# CELE_Y57G11C.40 – DUF19 domain-containing protein, Caenorhabditis elegans

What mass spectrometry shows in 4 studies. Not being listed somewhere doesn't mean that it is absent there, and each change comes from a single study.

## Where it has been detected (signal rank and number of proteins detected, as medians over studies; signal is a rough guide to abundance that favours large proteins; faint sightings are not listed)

whole animal — #3700 of 6000 (1 study)

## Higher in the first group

day 15 vs day 1 of adulthood, wild type [whole adult C. elegans worms]: 9.1x (n=4)
adult day 12 vs adult day 2, both control RNAi [whole adult Caenorhabditis elegans worms fed E. coli HT115]: 2.1x (n=5)

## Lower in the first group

mobility class C vs mobility class A [single whole aged Caenorhabditis elegans worms]: quantified only in Class A (n=10)
mobility class C vs mobility class B [single whole aged Caenorhabditis elegans worms]: quantified only in Class B (n=10)